Oryza sativa Putative germin-like protein 3-2 (Os03g0651800) [Q7XZY1]

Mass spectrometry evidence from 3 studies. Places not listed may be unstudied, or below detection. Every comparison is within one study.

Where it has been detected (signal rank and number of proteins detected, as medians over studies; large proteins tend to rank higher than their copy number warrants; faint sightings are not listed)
• leaf (Oryza sativa with Magnaporthe oryzae) — rank 600 of 1600 (1 study)
• leaf — rank 1100 of 4500 (2 studies, 560 to 1600)
• shoot — rank 2000 of 4300 (1 study)
• shoot (Oryza sativa with Rhizoctonia solani) — rank 2300 of 4300 (1 study)